Proteins in the embryo region of a day-9 human embryo–endometrial organoid co-culture (rows 1–238 of 1191)

Human embryos were grown in 3D co-culture with endometrial organoids to model development after implantation. A day-9 co-culture was frozen and sectioned, and the embryonic part was isolated by laser-capture microdissection for microscale proteomics. At this stage the embryo consists of an embryonic disc and yolk sac surrounded by trophoblast, which expresses simple-epithelial keratins.

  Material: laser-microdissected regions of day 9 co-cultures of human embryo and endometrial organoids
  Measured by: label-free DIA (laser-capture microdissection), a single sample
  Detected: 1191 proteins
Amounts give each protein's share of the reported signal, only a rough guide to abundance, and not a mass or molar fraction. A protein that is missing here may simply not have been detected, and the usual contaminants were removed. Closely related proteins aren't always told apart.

1. KRT18  48000 ppm
2. KRT8  40000 ppm
3. ACTB/ACTG1  32000 ppm
4. H2AZ1/H2AZ2  22000 ppm
5. H4C1  20000 ppm
6. EEF1A1  19000 ppm
7. H2BC12/H2BC12L/H2BC5/…  16000 ppm
8. KRT19  16000 ppm
9. HSP90AB1  15000 ppm
10. PKM  11000 ppm
11. HSPA8  10000 ppm
12. HNRNPC  8800 ppm
13. HSP90AA1  8700 ppm
14. H3C1/H3-3A/H3-4/…  8500 ppm
15. GAPDH  8100 ppm
16. SLC2A1  8100 ppm
17. LDHA  7600 ppm
18. UBB/UBC/RPS27A/…  6600 ppm
19. EEF1G  5200 ppm
20. PRDX1  4900 ppm
21. TUBA1B  4800 ppm
22. EEF2  4500 ppm
23. HNRNPK  4200 ppm
24. ENO1  4000 ppm
25. TUBB  4000 ppm
26. TRAP1  3900 ppm
27. HNRNPA2B1  3800 ppm
28. NCL  3800 ppm
29. ALDOA  3800 ppm
30. RPL27A  3800 ppm
31. FLNB  3700 ppm
32. RPL19  3700 ppm
33. RPL8  3600 ppm
34. ANXA5  3600 ppm
35. ANXA2  3500 ppm
36. RPL18  3400 ppm
37. RPS3  3200 ppm
38. HNRNPA1/HNRNPA1L2  3200 ppm
39. EZR  3200 ppm
40. SLC3A2  3100 ppm
41. RPL23A  3100 ppm
42. C3  3100 ppm
43. TPM4  3000 ppm
44. S100A6  3000 ppm
45. KRT7  3000 ppm
46. HSP90B1  3000 ppm
47. BSG  2900 ppm
48. STIP1  2900 ppm
49. PLEC  2700 ppm
50. DSP  2700 ppm
51. RPL22  2600 ppm
52. NPM1  2600 ppm
53. PFN1  2600 ppm
54. RPS9  2600 ppm
55. HSPA6  2500 ppm
56. LAMB1  2500 ppm
57. EIF4A1  2500 ppm
58. RPS6  2400 ppm
59. LAMA1  2400 ppm
60. ATP5F1B  2400 ppm
61. AZGP1  2400 ppm
62. RACK1  2400 ppm
63. RPL12  2300 ppm
64. RPS5  2300 ppm
65. RPS14  2300 ppm
66. RPS2  2200 ppm
67. SRSF3  2200 ppm
68. NLRP2  2200 ppm
69. LMNA  2200 ppm
70. PCBP1  2200 ppm
71. HSPA5  2200 ppm
72. SRSF6  2100 ppm
73. PDIA3  2100 ppm
74. YWHAZ  2100 ppm
75. RPL23  2100 ppm
76. CFL1  2100 ppm
77. H1-5  2000 ppm
78. HNRNPF  2000 ppm
79. RPL6  2000 ppm
80. RAB1A  2000 ppm
81. MYH9  2000 ppm
82. DDX17  2000 ppm
83. MVP  2000 ppm
84. LAMC1  1900 ppm
85. RPL3  1900 ppm
86. RPSA  1900 ppm
87. H1-4/H1-3/H1-2  1900 ppm
88. LMNB1  1900 ppm
89. VCP  1800 ppm
90. MYL6  1800 ppm
91. RAB11B  1800 ppm
92. RPS4X  1800 ppm
93. PPIA  1800 ppm
94. RPS8  1800 ppm
95. PABPC1  1800 ppm
96. RPS13  1800 ppm
97. RPL4  1800 ppm
98. IQGAP1  1800 ppm
99. RPL7  1700 ppm
100. HNRNPU  1700 ppm
101. RPL31  1700 ppm
102. PFKP  1700 ppm
103. TUBB4B  1700 ppm
104. AHNAK  1600 ppm
105. RPL15  1600 ppm
106. EIF5A  1600 ppm
107. PDIA6  1600 ppm
108. CCT8  1500 ppm
109. DHX9  1500 ppm
110. CLDN6  1500 ppm
111. RPS11  1500 ppm
112. WDR1  1500 ppm
113. RPS18  1500 ppm
114. PGK1  1500 ppm
115. LDHB  1500 ppm
116. F11R  1500 ppm
117. DEFA1/DEFA3  1500 ppm
118. C4A/C4B  1400 ppm
119. MACROH2A1  1400 ppm
120. UCHL1  1400 ppm
121. ACTN4  1400 ppm
122. DDX39B  1400 ppm
123. RPS3A  1400 ppm
124. EEF1D  1400 ppm
125. IGLL5  1400 ppm
126. FASN  1400 ppm
127. RPL5  1400 ppm
128. ILF2  1400 ppm
129. RPL10  1400 ppm
130. ANXA1  1400 ppm
131. TPI1  1400 ppm
132. HNRNPR  1400 ppm
133. HMOX1  1400 ppm
134. YWHAE  1400 ppm
135. FBL  1400 ppm
136. UBE2N  1300 ppm
137. PPIB  1300 ppm
138. RPLP0  1300 ppm
139. SND1  1300 ppm
140. PA2G4  1300 ppm
141. RPS27  1300 ppm
142. RPS15A  1300 ppm
143. RPS16  1300 ppm
144. TPM3  1300 ppm
145. YWHAG  1300 ppm
146. DDOST  1300 ppm
147. YWHAQ  1300 ppm
148. RPL7A  1200 ppm
149. CCT6A  1200 ppm
150. RPL13  1200 ppm
151. PSMB6  1200 ppm
152. TXN  1200 ppm
153. RPS20  1200 ppm
154. PRDX5  1200 ppm
155. SERPINA3  1200 ppm
156. GNAS  1200 ppm
157. SRSF7  1200 ppm
158. RPL13A  1200 ppm
159. GPI  1200 ppm
160. GSTP1  1200 ppm
161. HSPA2  1100 ppm
162. PTBP1  1100 ppm
163. FLNA  1100 ppm
164. RPL14  1100 ppm
165. SERPINB9  1100 ppm
166. GSN  1100 ppm
167. NME2  1100 ppm
168. TMED10  1100 ppm
169. SET  1100 ppm
170. CCT3  1100 ppm
171. JUP  1100 ppm
172. SLC2A3/SLC2A14  1100 ppm
173. PSMB2  1000 ppm
174. S100A11  1000 ppm
175. RPL11  1000 ppm
176. PSMA4  1000 ppm
177. PDCD6IP  1000 ppm
178. EIF4G1  1000 ppm
179. HNRNPD  1000 ppm
180. VDAC2  1000 ppm
181. CDC5L  1000 ppm
182. YWHAH  1000 ppm
183. RPN1  1000 ppm
184. ARPC2  990 ppm
185. HNRNPL  990 ppm
186. CTNNA1  980 ppm
187. CFB  980 ppm
188. PCBP2  970 ppm
189. EIF4A3  960 ppm
190. TRIM28  960 ppm
191. PRDX6  950 ppm
192. TCP1  940 ppm
193. PDLIM1  940 ppm
194. ITGA5  940 ppm
195. SPMIP7  930 ppm
196. YWHAB  920 ppm
197. P4HB  920 ppm
198. ETF1  910 ppm
199. SRSF1  910 ppm
200. LASP1  900 ppm
201. HNRNPH3  880 ppm
202. RPS25  880 ppm
203. CCT2  880 ppm
204. PSMD7  870 ppm
205. HSPD1  860 ppm
206. RPL28  860 ppm
207. ATP5F1A  850 ppm
208. CLTC  850 ppm
209. ANXA7  850 ppm
210. PKP2  840 ppm
211. VDAC1  840 ppm
212. HNRNPM  840 ppm
213. HMGB1P1/HMGB1  840 ppm
214. MDH2  840 ppm
215. LMAN2  840 ppm
216. LRRC59  840 ppm
217. PSMA1  830 ppm
218. FSCN1  830 ppm
219. ARG1  830 ppm
220. SLC25A5  820 ppm
221. UGP2  820 ppm
222. ARGLU1  820 ppm
223. RAB7A  820 ppm
224. RPL18A  820 ppm
225. TOP1  820 ppm
226. RCC1  810 ppm
227. RPL17  810 ppm
228. TAGLN2  810 ppm
229. ARID3A  800 ppm
230. EIF3E  800 ppm
231. HSPE1  800 ppm
232. PODXL  800 ppm
233. SSBP1  790 ppm
234. DNM2  790 ppm
235. NLRP7  790 ppm
236. RPN2  790 ppm
237. PSMC2  790 ppm
238. DSG2  780 ppm

Besides keratins 8, 18 and 19, the region is rich in ribosomal proteins, translation factors and nucleolin, consistent with fast-growing embryonic tissue. The amino-acid transporter subunit SLC3A2, basigin and complement C3 are prominent; trophoblast is known to express SLC3A2 and basigin, while C3 may also come from maternal tissue. Because the embryo is embedded among organoid tissue, the dissected region may carry some maternal epithelial material.